Title: Daphnia magna Dynactin subunit 3 (APZ42_029100)

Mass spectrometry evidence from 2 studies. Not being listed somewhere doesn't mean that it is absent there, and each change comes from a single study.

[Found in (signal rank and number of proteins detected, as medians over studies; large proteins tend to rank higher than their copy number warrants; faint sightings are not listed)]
  gut; rank 2300 of 5000 (1 study)
  whole organism; rank 1600 of 2300 (1 study)
  whole body; rank 2200 of 4400 (1 study)